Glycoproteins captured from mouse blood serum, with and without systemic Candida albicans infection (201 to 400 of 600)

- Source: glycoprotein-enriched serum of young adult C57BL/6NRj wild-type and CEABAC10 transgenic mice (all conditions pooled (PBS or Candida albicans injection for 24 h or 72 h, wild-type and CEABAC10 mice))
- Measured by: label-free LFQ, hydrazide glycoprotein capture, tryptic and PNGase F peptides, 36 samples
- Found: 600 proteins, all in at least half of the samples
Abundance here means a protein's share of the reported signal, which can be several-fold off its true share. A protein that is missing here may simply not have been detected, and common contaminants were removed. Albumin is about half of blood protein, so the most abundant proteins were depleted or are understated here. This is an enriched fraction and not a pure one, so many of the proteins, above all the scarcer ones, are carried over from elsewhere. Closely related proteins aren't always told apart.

| gene | protein name | share (ppm) | found in |
| --- | --- | --- | --- |
| Adgrl4 | Adhesion G protein-coupled receptor L4 | 37 | 33/36 |
| Saa4 | Serum amyloid A-4 protein | 36 | 36/36 |
| Slc2a3 | Solute carrier family 2, facilitated glucose transporter member 3 | 36 | 28/36 |
| Fgl1 | Fibrinogen-like protein 1 | 35 | 34/36 |
| Dpp4 | Dipeptidyl peptidase 4 | 35 | 36/36 |
| Ggh | Gamma-glutamyl hydrolase | 35 | 36/36 |
| Pros1 | Vitamin K-dependent protein S | 35 | 36/36 |
| Vnn3 | Vascular non-inflammatory molecule 3 | 35 | 30/36 |
| Ctsc | Dipeptidyl peptidase 1 | 34 | 36/36 |
| Gpx3 | Glutathione peroxidase 3 | 34 | 36/36 |
| Itgb3 | Integrin beta-3 | 34 | 32/36 |
| Ighv1-61 | Ig heavy chain V region 3 | 34 | 36/36 |
| Fcn1 | Ficolin-1 | 34 | 36/36 |
| Apoc3 | Apolipoprotein C-III | 34 | 36/36 |
| Ctsd | Cathepsin D | 33 | 36/36 |
| Cd14 | Monocyte differentiation antigen CD14 | 33 | 36/36 |
| Erap1 | Endoplasmic reticulum aminopeptidase 1 | 33 | 35/36 |
| Itgb1 | Integrin beta-1 | 32 | 32/36 |
| Procr | Endothelial protein C receptor | 32 | 36/36 |
| Efemp1 | EGF-containing fibulin-like extracellular matrix protein 1 | 31 | 36/36 |
| Serpine2 | Glia-derived nexin | 31 | 35/36 |
| Il18bp | Interleukin-18-binding protein | 30 | 33/36 |
| Cd163 | Scavenger receptor cysteine-rich type 1 protein M130 | 30 | 35/36 |
| Lipc | Hepatic triacylglycerol lipase | 29 | 32/36 |
| Mrc1 | Macrophage mannose receptor 1 | 29 | 36/36 |
| Gnptg | N-acetylglucosamine-1-phosphotransferase subunit gamma | 28 | 32/36 |
| Enpep | Glutamyl aminopeptidase | 28 | 36/36 |
| Lgals3bp | Galectin-3-binding protein | 28 | 36/36 |
| Eef1a1 | Elongation factor 1-alpha 1 | 28 | 36/36 |
| Olfm1 | Noelin | 27 | 36/36 |
| Ceacam1 | Cell adhesion molecule CEACAM1 | 27 | 36/36 |
| Pklr | Pyruvate kinase PKLR | 26 | 19/36 |
| Tfrc | Transferrin receptor protein 1 | 26 | 36/36 |
| Thbs4 | Thrombospondin-4 | 26 | 36/36 |
| Gp1ba | Platelet glycoprotein Ib alpha chain | 26 | 36/36 |
| Pon3 | Serum paraoxonase/lactonase 3 | 26 | 29/36 |
| Fcgr2 | Low affinity immunoglobulin gamma Fc region receptor II | 26 | 32/36 |
| Ca3 | Carbonic anhydrase 3 | 26 | 36/36 |
| Pla2g7 | Platelet-activating factor acetylhydrolase | 26 | 36/36 |
| Apom | Apolipoprotein M | 25 | 35/36 |
| H2-D1 | H-2 class I histocompatibility antigen, D-B alpha chain | 25 | 36/36 |
| Angptl3 | Angiopoietin-related protein 3 | 24 | 35/36 |
| Sirpa | Tyrosine-protein phosphatase non-receptor type substrate 1 | 23 | 34/36 |
| Ptprm | Receptor-type tyrosine-protein phosphatase mu | 23 | 30/36 |
| Kiaa0319l | Dyslexia-associated protein KIAA0319-like protein | 23 | 33/36 |
| Neo1 | Neogenin | 23 | 36/36 |
| Adh1 | Alcohol dehydrogenase 1 | 22 | 33/36 |
| Plxnb2 | Plexin-B2 | 20 | 36/36 |
| Crp | C-reactive protein | 20 | 36/36 |
| Habp2 | Factor VII-activating protease | 20 | 36/36 |
| Proc | Vitamin K-dependent protein C | 20 | 36/36 |
| Cst3 | Cystatin-C | 19 | 30/36 |
| Stab1 | Stabilin-1 | 19 | 28/36 |
| Itgb2 | Integrin beta-2 | 19 | 34/36 |
| Pla2g15 | Lysosomal phospholipase A and acyltransferase | 19 | 36/36 |
| Fbln1 | Fibulin-1 | 18 | 36/36 |
| Anpep | Aminopeptidase N | 18 | 35/36 |
| Nectin1 | Nectin-1 | 18 | 25/36 |
| Sgce | Epsilon-sarcoglycan | 18 | 24/36 |
| Ache | Acetylcholinesterase | 18 | 33/36 |
| Icam2 | Intercellular adhesion molecule 2 | 17 | 23/36 |
| Myh9 | Myosin-9 | 17 | 34/36 |
| Acta1/Actc1/Acta2/… | Actin, alpha skeletal muscle | 17 | 34/36 |
| Minpp1 | Multiple inositol polyphosphate phosphatase 1 | 16 | 36/36 |
| Atf6b | Cyclic AMP-dependent transcription factor ATF-6 beta | 16 | 28/36 |
| Ttn | Titin | 16 | 32/36 |
| Pkm | Pyruvate kinase PKM | 16 | 36/36 |
| Comp | Cartilage oligomeric matrix protein | 16 | 22/36 |
| Pygm | Glycogen phosphorylase, muscle form | 16 | 36/36 |
| P01800 | Ig heavy chain V-III region T957 | 15 | 36/36 |
| Gaa | Lysosomal alpha-glucosidase | 15 | 36/36 |
| Ptprb | Receptor-type tyrosine-protein phosphatase beta | 15 | 20/36 |
| Itga2 | Integrin alpha-2 | 15 | 30/36 |
| Gbe1 | 1,4-alpha-glucan-branching enzyme | 15 | 23/36 |
| Cd96 | T-cell surface protein tactile | 15 | 26/36 |
| Adamts13 | A disintegrin and metalloproteinase with thrombospondin motifs 13 | 14 | 33/36 |
| Prelp | Prolargin | 14 | 29/36 |
| Il6st | Interleukin-6 receptor subunit beta | 14 | 36/36 |
| Fabp1 | Fatty acid-binding protein, liver | 14 | 26/36 |
| Gstp1/Gstp2 | Glutathione S-transferase P 1 | 14 | 33/36 |
| Vasn | Vasorin | 14 | 34/36 |
| P01644 | Ig kappa chain V-V region HP R16.7 | 14 | 32/36 |
| Grn | Progranulin | 13 | 35/36 |
| Itgam | Integrin alpha-M | 13 | 32/36 |
| Ass1 | Argininosuccinate synthase | 13 | 32/36 |
| Vnn1 | Pantetheinase | 13 | 23/36 |
| Aldob | Fructose-bisphosphate aldolase B | 13 | 32/36 |
| Ca1 | Carbonic anhydrase 1 | 13 | 31/36 |
| Pdgfra | Platelet-derived growth factor receptor alpha | 13 | 36/36 |
| Heph | Hephaestin | 13 | 29/36 |
| Cd36 | Platelet glycoprotein 4 | 13 | 24/36 |
| Cela2a | Chymotrypsin-like elastase family member 2A | 13 | 36/36 |
| Mthfd1 | C-1-tetrahydrofolate synthase, cytoplasmic | 12 | 26/36 |
| Aldh1a1 | Aldehyde dehydrogenase 1A1 | 12 | 34/36 |
| Cdh13 | Cadherin-13 | 12 | 33/36 |
| Napsa | Napsin-A | 12 | 36/36 |
| P01786 | Ig heavy chain V region MOPC 47A | 12 | 36/36 |
| Gstm1 | Glutathione S-transferase Mu 1 | 12 | 32/36 |
| Pfn1 | Profilin-1 | 12 | 33/36 |
| Bpgm | Bisphosphoglycerate mutase | 12 | 27/36 |
| Pm20d1 | N-fatty-acyl-amino acid synthase/hydrolase PM20D1 | 12 | 36/36 |
| Entpd5 | Ectonucleoside triphosphate diphosphohydrolase 5 | 12 | 31/36 |
| Mpig6b | Megakaryocyte and platelet inhibitory receptor G6b | 11 | 27/36 |
| Ckm | Creatine kinase M-type | 11 | 36/36 |
| Lepr | Leptin receptor | 11 | 34/36 |
| Pcyox1 | Prenylcysteine oxidase 1 | 11 | 36/36 |
| Cela1 | Chymotrypsin-like elastase family member 1 | 11 | 34/36 |
| Krtdap | Keratinocyte differentiation-associated protein | 11 | 36/36 |
| Lrrn4 | Leucine-rich repeat neuronal protein 4 | 11 | 29/36 |
| Prdx2 | Peroxiredoxin-2 | 11 | 33/36 |
| Enpp5 | Ectonucleotide pyrophosphatase/phosphodiesterase family member 5 | 11 | 35/36 |
| Ahcy | Adenosylhomocysteinase | 11 | 33/36 |
| Hpd | 4-hydroxyphenylpyruvate dioxygenase | 11 | 25/36 |
| Plod3 | Multifunctional procollagen lysine hydroxylase and glycosyltransferase LH3 | 10 | 31/36 |
| P01678 | Ig kappa chain V-VI region SAPC 10 | 10 | 34/36 |
| Man1a1 | Mannosyl-oligosaccharide 1,2-alpha-mannosidase IA | 10 | 36/36 |
| Pld4 | 5'-3' exonuclease PLD4 | 10 | 36/36 |
| Itga6 | Integrin alpha-6 | 10 | 32/36 |
| Timp3 | Metalloproteinase inhibitor 3 | 10 | 34/36 |
| Mdh1 | Malate dehydrogenase, cytoplasmic | 10 | 34/36 |
| Tuba1b | Tubulin alpha-1B chain | 10 | 34/36 |
| Tln1 | Talin-1 | 10 | 36/36 |
| Fbln5 | Fibulin-5 | 10 | 26/36 |
| Nrp1 | Neuropilin-1 | 10 | 35/36 |
| Tkt | Transketolase | 9.9 | 33/36 |
| Met | Hepatocyte growth factor receptor | 9.8 | 21/36 |
| Igfbp3 | Insulin-like growth factor-binding protein 3 | 9.7 | 33/36 |
| Mpo | Myeloperoxidase | 9.6 | 32/36 |
| Dpep2 | Dipeptidase 2 | 9.6 | 36/36 |
| Col1a2 | Collagen alpha-2(I) chain | 9.2 | 33/36 |
| Gclc | Glutamate--cysteine ligase catalytic subunit | 9.1 | 32/36 |
| Sort1 | Sortilin | 8.9 | 27/36 |
| Dkk3 | Dickkopf-related protein 3 | 8.7 | 33/36 |
| Svep1 | Sushi, von Willebrand factor type A, EGF and pentraxin domain-containing protein 1 | 8.7 | 30/36 |
| P01654 | Ig kappa chain V-III region PC 2880/PC 1229 | 8.5 | 29/36 |
| Vcl | Vinculin | 8.4 | 31/36 |
| Cadm1 | Cell adhesion molecule 1 | 8.3 | 33/36 |
| Prg4 | Proteoglycan 4 | 8.3 | 36/36 |
| C1s2 | Complement C1s-1 subcomponent | 8.1 | 35/36 |
| Reln | Reelin | 8.1 | 34/36 |
| Thy1 | Thy-1 membrane glycoprotein | 8 | 32/36 |
| Ptprj | Receptor-type tyrosine-protein phosphatase eta | 7.8 | 26/36 |
| Fga | Fibrinogen alpha chain | 7.7 | 36/36 |
| Mrc2 | C-type mannose receptor 2 | 7.7 | 25/36 |
| Lamc1 | Laminin subunit gamma-1 | 7.5 | 34/36 |
| Fermt3 | Fermitin family homolog 3 | 7.5 | 28/36 |
| Ighv1-84 | Immunoglobulin heavy variable 1-84 | 7.3 | 23/36 |
| Blvrb | Flavin reductase (NADPH) | 7.3 | 33/36 |
| Gm2a | Ganglioside GM2 activator | 7.2 | 24/36 |
| Ptprk | Receptor-type tyrosine-protein phosphatase kappa | 7.1 | 31/36 |
| Alcam | CD166 antigen | 7 | 25/36 |
| Ppia | Peptidyl-prolyl cis-trans isomerase A | 7 | 30/36 |
| Adam10 | Disintegrin and metalloproteinase domain-containing protein 10 | 7 | 24/36 |
| Esd | S-formylglutathione hydrolase | 7 | 30/36 |
| Amy1 | Alpha-amylase 1 | 6.9 | 36/36 |
| Wdr1 | WD repeat-containing protein 1 | 6.6 | 33/36 |
| Notch2 | Neurogenic locus notch homolog protein 2 | 6.6 | 19/36 |
| Ldha | L-lactate dehydrogenase A chain | 6.6 | 36/36 |
| Colec10 | Collectin-10 | 6.5 | 26/36 |
| P18526 | Ig heavy chain V region 345 | 6.5 | 22/36 |
| Bhmt | Betaine--homocysteine S-methyltransferase 1 | 6.4 | 26/36 |
| Tubb4b/Tubb4a | Tubulin beta-4B chain | 6.3 | 32/36 |
| Cat | Catalase | 6.3 | 33/36 |
| Selenbp1 | Methanethiol oxidase | 6.3 | 32/36 |
| F9 | Coagulation factor IX | 6.3 | 36/36 |
| Tubb2b/Tubb2a | Tubulin beta-2B chain | 6.3 | 27/36 |
| Eno1 | Alpha-enolase | 6.3 | 31/36 |
| Clec14a | C-type lectin domain family 14 member A | 6.3 | 26/36 |
| P01638 | Ig kappa chain V-V region L6 | 6.1 | 28/36 |
| Ear1/Ear2 | Eosinophil cationic protein 1 | 6 | 27/36 |
| Itm2b | Integral membrane protein 2B | 5.9 | 31/36 |
| Clec4f | C-type lectin domain family 4 member F | 5.9 | 31/36 |
| Srgn | Serglycin | 5.9 | 32/36 |
| Rgn | Regucalcin | 5.8 | 26/36 |
| Mcam | Cell surface glycoprotein MUC18 | 5.8 | 28/36 |
| Akr1c6 | Estradiol 17 beta-dehydrogenase 5 | 5.8 | 26/36 |
| Adgrg6 | Adhesion G-protein coupled receptor G6 | 5.7 | 31/36 |
| P01747 | Ig heavy chain V region 36-65 | 5.7 | 31/36 |
| Me1 | NADP-dependent malic enzyme | 5.7 | 33/36 |
| Fasn | Fatty acid synthase | 5.7 | 33/36 |
| F8 | Coagulation factor VIII | 5.6 | 26/36 |
| Hspa8 | Heat shock cognate 71 kDa protein | 5.6 | 33/36 |
| Gp1bb | Platelet glycoprotein Ib beta chain | 5.6 | 26/36 |
| Islr | Immunoglobulin superfamily containing leucine-rich repeat protein | 5.6 | 35/36 |
| Camp | Cathelicidin antimicrobial peptide | 5.6 | 32/36 |
| Dpp7 | Dipeptidyl peptidase 2 | 5.5 | 29/36 |
| Slc4a1 | Band 3 anion transport protein | 5.5 | 33/36 |
| Gpx1 | Glutathione peroxidase 1 | 5.4 | 33/36 |
| Gp6 | Platelet glycoprotein VI | 5.4 | 29/36 |
| Igf2r | Cation-independent mannose-6-phosphate receptor | 5.4 | 26/36 |
| Dspp | Dentin sialophosphoprotein | 5.4 | 27/36 |
| Apof | Apolipoprotein F | 5.3 | 36/36 |
| Robo4 | Roundabout homolog 4 | 5.3 | 26/36 |
| Prdx6 | Peroxiredoxin-6 | 5.2 | 31/36 |
| Tpp1 | Tripeptidyl-peptidase 1 | 5.2 | 25/36 |
| Pgk1 | Phosphoglycerate kinase 1 | 5.1 | 34/36 |
| P01790 | Ig heavy chain V region M511 | 5.1 | 36/36 |
| Sele | E-selectin | 5.1 | 23/36 |
| Aldh1l1 | Cytosolic 10-formyltetrahydrofolate dehydrogenase | 5.1 | 30/36 |
| Creg1 | Protein CREG1 | 5.1 | 36/36 |